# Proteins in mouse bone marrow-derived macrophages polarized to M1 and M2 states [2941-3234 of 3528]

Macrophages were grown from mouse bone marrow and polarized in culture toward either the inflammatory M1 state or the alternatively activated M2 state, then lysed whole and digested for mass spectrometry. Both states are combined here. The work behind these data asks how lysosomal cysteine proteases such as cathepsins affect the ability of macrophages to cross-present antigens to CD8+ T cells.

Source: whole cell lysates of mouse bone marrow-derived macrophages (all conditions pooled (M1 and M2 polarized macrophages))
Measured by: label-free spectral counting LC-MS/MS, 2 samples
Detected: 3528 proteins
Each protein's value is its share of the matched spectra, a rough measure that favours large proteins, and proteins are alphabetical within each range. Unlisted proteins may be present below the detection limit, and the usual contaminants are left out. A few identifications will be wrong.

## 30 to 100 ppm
Aagab Alpha- and gamma-adaptin-binding protein p34
Acss1 Acetyl-coenzyme A synthetase 2-like, mitochondrial
Acss2 Acetyl-coenzyme A synthetase, cytoplasmic
Actr1b Beta-centractin
Adcy7 Adenylate cyclase type 7
Ado 2-aminoethanethiol dioxygenase
Afg3l1 Mitochondrial inner membrane m-AAA protease component AFG3L1
Aftph Aftiphilin
Aida Axin interactor, dorsalization-associated protein
Aifm2 Ferroptosis suppressor protein 1
Akap13 A-kinase anchor protein 13
Anapc1 Anaphase-promoting complex subunit 1
Ankrd17 Ankyrin repeat domain-containing protein 17
Ankrd44 Serine/threonine-protein phosphatase 6 regulatory ankyrin repeat subunit B
Anln Anillin
Apobec3 DNA dC->dU-editing enzyme APOBEC-3
Aqr RNA helicase aquarius
Arfgap3 ADP-ribosylation factor GTPase-activating protein 3
Arfrp1 ADP-ribosylation factor-related protein 1
Arglu1 Arginine and glutamate-rich protein 1
Arhgap22 Rho GTPase-activating protein 22
Arhgap4 Rho GTPase activating protein 4
Arhgap9 ArhGAP9
Armc6 Armadillo repeat-containing protein 6
Arpc5l Actin-related protein 2/3 complex subunit 5-like protein
Atg16l1 Autophagy-related protein 16-1
Atl2 Atlastin-2
B4galt5 Beta-1,4-galactosyltransferase 5
Bcap29 B-cell receptor-associated protein 29
Bcas3 BCAS3 microtubule associated cell migration factor
Bcl2l13 Bcl-2-like protein 13
Bles03 UPF0696 protein C11orf68 homolog
Bloc1s1 Biogenesis of lysosome-related organelles complex 1 subunit 1
Bloc1s2 Biogenesis of lysosome-related organelles complex 1 subunit 2
Bltp3b Bridge-like lipid transfer protein family member 3B
Brd2 Bromodomain-containing protein 2
Bsdc1 BSD domain-containing protein 1
Camk1d Calcium/calmodulin-dependent protein kinase type 1D
Camk2g Calcium/calmodulin-dependent protein kinase type II subunit gamma
Card19 Caspase recruitment domain-containing protein 19
Cbr4 3-oxoacyl-[acyl-carrier-protein] reductase
Ccdc51 Mitochondrial potassium channel
Ccnk Cyclin-K
Ccz1 Vacuolar fusion protein CCZ1 homolog
Cdk11b Cyclin-dependent kinase 11B
Cfap36 Cilia- and flagella-associated protein 36
Chmp2b Charged multivesicular body protein 2b
Chmp6 Charged multivesicular body protein 6
Chmp7 Charged multivesicular body protein 7
Chp1 Calcineurin B homologous protein 1
Cirbp Cold-inducible RNA-binding protein
Clec7a C-type lectin domain family 7 member A
Cmc2 COX assembly mitochondrial protein 2 homolog
Cmtm7 CKLF-like MARVEL transmembrane domain-containing protein 7
Coa7 Cytochrome c oxidase assembly factor 7
Cog1 Conserved oligomeric Golgi complex subunit 1
Cops7b COP9 signalosome complex subunit 7b
Cox7c Cytochrome c oxidase subunit 7C, mitochondrial
Cpeb4 Cytoplasmic polyadenylation element-binding protein 4
Cpox Oxygen-dependent coproporphyrinogen-III oxidase, mitochondrial
Cpsf7 Cleavage and polyadenylation specificity factor subunit 7
Crot Peroxisomal carnitine O-octanoyltransferase
Csnk2b Casein kinase II subunit beta
Cstf1 Cleavage stimulation factor subunit 1
Cstf2t Cleavage stimulation factor subunit 2 tau variant
Ctps2 CTP synthase 2
Czib CXXC motif containing zinc binding protein
Dcaf7 DDB1- and CUL4-associated factor 7
Dcaf8 DDB1- and CUL4-associated factor 8
Dcp1a mRNA-decapping enzyme 1A
Dcun1d1 DCN1-like protein 1
Ddx54 ATP-dependent RNA helicase DDX54
Degs1 Sphingolipid delta(4)-desaturase DES1
Dennd10 DENN domain-containing protein 10
Dennd1b DENN domain-containing protein 1B
Derl1 Derlin-1
Dgkz Diacylglycerol kinase zeta
Dis3 Exosome complex exonuclease RRP44
Dph5 Diphthine methyl ester synthase
Dpp9 Dipeptidyl peptidase 9
Dr1 Protein Dr1
Edf1 Endothelial differentiation-related factor 1
Eef1a2 Elongation factor 1-alpha 2
Eef1akmt1 EEF1A lysine methyltransferase 1
Eif4e2 Eukaryotic translation initiation factor 4E type 2
Eml4 Echinoderm microtubule-associated protein-like 4
Endod1 Endonuclease domain-containing 1 protein
Ensa Alpha-endosulfine
Faim Fas apoptotic inhibitory molecule 1
Fam241a Uncharacterized protein FAM241A
Fam50a Protein FAM50A
Fdx2 Ferredoxin-2, mitochondrial
Fech Ferrochelatase, mitochondrial
Fig4 Polyphosphoinositide phosphatase
Flad1 FAD synthase
Ftsj3 pre-rRNA 2'-O-ribose RNA methyltransferase FTSJ3
Fuca1 Tissue alpha-L-fucosidase
Gcdh Glutaryl-CoA dehydrogenase, mitochondrial
Gde1 Glycerophosphodiester phosphodiesterase 1
Gdpd1 Lysophospholipase D GDPD1
Get4 Golgi to ER traffic protein 4 homolog
Gfer FAD-linked sulfhydryl oxidase ALR
Gfm2 Ribosome-releasing factor 2, mitochondrial
Gmpr GMP reductase 1
Gng5 Guanine nucleotide-binding protein G(I)/G(S)/G(O) subunit gamma-5
Golga4 Golgin subfamily A member 4
Gorasp1 Golgi reassembly-stacking protein 1
Gpkow G-patch domain and KOW motifs-containing protein
Gramd1b Protein Aster-B
Gtf2i General transcription factor II-I
H1-0 Histone H1.0
Hexim1 Protein HEXIM1
Hibch 3-hydroxyisobutyryl-CoA hydrolase, mitochondrial
Hpse Heparanase
Hsbp1 Heat shock factor-binding protein 1
Hspa13 Heat shock 70 kDa protein 13
Hspa4l Heat shock 70 kDa protein 4L
Htatsf1 17S U2 SnRNP complex component HTATSF1
Hycc1 Hyccin
Ilkap Integrin-linked kinase-associated serine/threonine phosphatase 2C
Irak4 Interleukin-1 receptor-associated kinase 4
Irf8 Interferon regulatory factor 8
Iscu Iron-sulfur cluster assembly enzyme ISCU
Itga4 Integrin alpha-4
Itm2b Integral membrane protein 2B
Jund Transcription factor JunD
Kgd4 Alpha-ketoglutarate dehydrogenase component 4
Khdc4 KH homology domain-containing protein 4
Kri1 Protein KRI1 homolog
Ldlr Low-density lipoprotein receptor
Lhpp Phospholysine phosphohistidine inorganic pyrophosphate phosphatase
Lipe Hormone-sensitive lipase
Lmbrd1 Lysosomal cobalamin transport escort protein LMBD1
Lpcat3 Lysophospholipid acyltransferase 5
Luc7l Putative RNA-binding protein Luc7-like 1
Lzic Protein LZIC
Mad1l1 Mitotic spindle assembly checkpoint protein MAD1
Maoa Amine oxidase [flavin-containing] A
Map6 Microtubule-associated protein 6
Mapk9 Mitogen-activated protein kinase 9
Mcat Malonyl-CoA-acyl carrier protein transacylase, mitochondrial
Mccc2 Methylcrotonoyl-CoA carboxylase beta chain, mitochondrial
Mcee Methylmalonyl-CoA epimerase, mitochondrial
Mcrip1 Mapk-regulated corepressor-interacting protein 1
Mcub Calcium uniporter regulatory subunit MCUb, mitochondrial
Mff Mitochondrial fission factor
Mfsd10 Major facilitator superfamily domain-containing protein 10
Mgst1 Microsomal glutathione S-transferase 1
Mgst3 Glutathione S-transferase 3, mitochondrial
Micu2 Calcium uptake protein 2, mitochondrial
Mitf Microphthalmia-associated transcription factor
Mpdu1 Mannose-P-dolichol utilization defect 1 protein
Mrpl21 Large ribosomal subunit protein bL21m
Mrpl41 Large ribosomal subunit protein mL41
Mrps23 Small ribosomal subunit protein mS23
Mrps7 Small ribosomal subunit protein uS7m
Mrps9 Small ribosomal subunit protein uS9m
Nanp N-acylneuraminate-9-phosphatase
Ndufa13 NADH dehydrogenase [ubiquinone] 1 alpha subcomplex subunit 13
Ndufaf2 NADH dehydrogenase [ubiquinone] 1 alpha subcomplex assembly factor 2
Ndufb1 NADH dehydrogenase [ubiquinone] 1 beta subcomplex subunit 1
Ndufb3 NADH dehydrogenase [ubiquinone] 1 beta subcomplex subunit 3
Ndufb8 NADH dehydrogenase [ubiquinone] 1 beta subcomplex subunit 8, mitochondrial
Ndufc2 NADH dehydrogenase [ubiquinone] 1 subunit C2
Nhlrc2 NHL repeat-containing protein 2
Nifk MKI67 FHA domain-interacting nucleolar phosphoprotein
Ninj1 Ninjurin-1
Nle1 Notchless protein homolog 1
Nlrp3 NACHT, LRR and PYD domains-containing protein 3
Nol7 U3 small nucleolar RNA-associated protein NOL7
Nt5c3b 7-methylguanosine phosphate-specific 5'-nucleotidase
Nudcd1 NudC domain-containing protein 1
Nup85 Nuclear pore complex protein Nup85
Ociad2 OCIA domain-containing protein 2
Oga Protein O-GlcNAcase
Ovca2 Esterase OVCA2
Paf1 RNA polymerase II-associated factor 1 homolog
Pafah1b3 Platelet-activating factor acetylhydrolase IB subunit alpha1
Pam16 Mitochondrial import inner membrane translocase subunit TIM16
Paox Peroxisomal N(1)-acetyl-spermine/spermidine oxidase
Parvb Beta-parvin
Pcyt2 Ethanolamine-phosphate cytidylyltransferase
Pdcl Phosducin-like protein
Pdk3 [Pyruvate dehydrogenase (acetyl-transferring)] kinase isozyme 3, mitochondrial
Pdp1 [Pyruvate dehydrogenase [acetyl-transferring]]-phosphatase 1, mitochondrial
Pds5b Sister chromatid cohesion protein PDS5 homolog B
Pex5 Peroxisomal targeting signal 1 receptor
Pgpep1 Pyroglutamyl-peptidase 1
Phpt1 14 kDa phosphohistidine phosphatase
Pik3cg Phosphatidylinositol 4,5-bisphosphate 3-kinase catalytic subunit gamma isoform
Pip5k1c Phosphatidylinositol 4-phosphate 5-kinase type-1 gamma
Plekhf1 Pleckstrin homology domain-containing family F member 1
Plekho1 Pleckstrin homology domain-containing family O member 1
Polr2i DNA-directed RNA polymerase II subunit RPB9
Ppfia1 Liprin-alpha 1
Ppil2 RING-type E3 ubiquitin-protein ligase PPIL2
Ppm1b Protein phosphatase 1B
Ppp1r10 Serine/threonine-protein phosphatase 1 regulatory subunit 10
Ppp3cb Serine/threonine-protein phosphatase 2B catalytic subunit beta isoform
Ppp4r3b Serine/threonine-protein phosphatase 4 regulatory subunit 3B
Ppwd1 Peptidylprolyl isomerase domain and WD repeat-containing protein 1
Prcc Papillary Renal Cell carcinoma (Translocation-associated)
Prorsd1 Prolyl-tRNA synthetase associated domain-containing protein 1
Psmg3 Proteasome assembly chaperone 3
Pstpip2 Proline-serine-threonine phosphatase-interacting protein 2
Ptgr3 Prostaglandin reductase-3
Ptgs1 Prostaglandin G/H synthase 1
Ptpn2 Tyrosine-protein phosphatase non-receptor type 2
Pum3 Pumilio homolog 3
Pus7 Pseudouridylate synthase 7 homolog
Q3TQI7 Splicing factor C9orf78 homolog
Q9CZE7 Ferritin
Q9D7E4 UPF0449 protein C19orf25 homolog
Rab3d Ras-related protein Rab-3D
Rab7b Ras-related protein Rab-7b
Rabac1 Prenylated Rab acceptor protein 1
Rabl6 Rab-like protein 6
Rbm15 RNA-binding protein 15
Rbm42 RNA-binding protein 42
Rbmx RNA-binding motif protein, X chromosome
Rdh11 Retinol dehydrogenase 11
Reps1 RalBP1-associated Eps domain-containing protein 1
Retnla Resistin-like alpha
Retreg3 Reticulophagy regulator 3
Rex1bd Required for excision 1-B domain-containing protein
Rnaseh2b Ribonuclease H2 subunit B
Rnf2 E3 ubiquitin-protein ligase RING2
Rnf25 E3 ubiquitin-protein ligase RNF25
Rnf31 E3 ubiquitin-protein ligase RNF31
Rnf40 E3 ubiquitin-protein ligase BRE1B
Rngtt mRNA-capping enzyme
Rpe Ribulose-phosphate 3-epimerase
Rpia Ribose-5-phosphate isomerase
Scaf4 SR-related and CTD-associated factor 4
Sec61g Protein transport protein Sec61 subunit gamma
Sec62 Translocation protein SEC62
Secisbp2l Selenocysteine insertion sequence-binding protein 2-like
Serpinb1a Leukocyte elastase inhibitor A
Slc17a5 Sialin
Slc23a2 Solute carrier family 23 member 2
Slc35b1 Solute carrier family 35 member B1
Slc35b2 Adenosine 3'-phospho 5'-phosphosulfate transporter 1
Slc4a7 Sodium bicarbonate cotransporter 3
Slmap Sarcolemmal membrane-associated protein
Smad4 Mothers against decapentaplegic homolog 4
Smarcb1 SWI/SNF-related matrix-associated actin-dependent regulator of chromatin subfamily B member 1
Smdt1 Essential MCU regulator, mitochondrial
Smyd5 Protein-lysine N-trimethyltransferase SMYD5
Snf8 Vacuolar-sorting protein SNF8
Snx18 Sorting nexin-18
Spg21 Maspardin
Spi1 Transcription factor PU.1
Srek1 Splicing regulatory glutamine/lysine-rich protein 1
St3gal5 Lactosylceramide alpha-2,3-sialyltransferase
Stambp STAM-binding protein
Stx18 Syntaxin-18
Syngr1 Synaptogyrin-1
Synj2bp Synaptojanin-2-binding protein
Synrg Synergin gamma
Tank TRAF family member-associated NF-kappa-B activator
Tbc1d10b TBC1 domain family member 10B
Tbc1d17 TBC1 domain family member 17
Tbc1d22a TBC1 domain family member 22A
Tbrg4 FAST kinase domain-containing protein 4
Tgfb1 Transforming growth factor beta-1 proprotein
Timm23 Mitochondrial import inner membrane translocase subunit Tim23
Timm9 Mitochondrial import inner membrane translocase subunit Tim9
Tle3 Transducin-like enhancer protein 3
Tmem104 Transmembrane protein 104
Tmem205 Transmembrane protein 205
Tmem30a Cell cycle control protein 50A
Tnpo2 Transportin-2
Tor4a Torsin-4A
Tox4 TOX high mobility group box family member 4
Tpcn2 Two pore channel protein 2
Trappc1 Trafficking protein particle complex subunit 1
Triap1 TP53-regulated inhibitor of apoptosis 1
Trim65 E3 ubiquitin-protein ligase TRIM65
Ttc27 Tetratricopeptide repeat protein 27
Tyms Thymidylate synthase
Tyrobp TYRO protein tyrosine kinase-binding protein
Ube2a Ubiquitin-conjugating enzyme E2 A
Ube2e1 Ubiquitin-conjugating enzyme E2 E1
Ubxn4 UBX domain-containing protein 4
Uck1 Uridine-cytidine kinase 1
Unc13d Protein unc-13 homolog D
Usp25 Ubiquitin carboxyl-terminal hydrolase 25
Vamp4 Vesicle-associated membrane protein 4
Vps37c Vacuolar protein sorting-associated protein 37C
Vps53 Vacuolar protein sorting-associated protein 53 homolog
Wdfy3 WD repeat and FYVE domain-containing protein 3
Wdr11 WD repeat-containing protein 11
Znf207 BUB3-interacting and GLEBS motif-containing protein ZNF207
Znf326 DBIRD complex subunit ZNF326